PSMD14 – Proteasome 26S subunit, non-ATPase 14 in Equus caballus

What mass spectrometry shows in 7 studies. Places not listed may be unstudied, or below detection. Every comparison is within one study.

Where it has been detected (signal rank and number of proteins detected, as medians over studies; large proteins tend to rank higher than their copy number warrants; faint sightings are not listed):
- deep digital flexor tendon	#810 of 3900 (1 study)
- common digital extensor tendon	#840 of 3800 (1 study)
- superficial digital flexor tendon	#960 of 4600 (1 study)
- right ventricle	#1100 of 4600 (1 study)
- endometrium	#740 of 2000 (1 study)
- myofibroblasts	#1100 of 3200 (1 study)
- articular cartilage	#1100 of 3000 (1 study)
- left ventricle	#1300 of 3600 (2 studies, 1000 to 1600)
- right atrium	#1400 of 3900 (2 studies, 1100 to 1700)
- left atrium	#1300 of 3100 (3 studies, 1200 to 1500)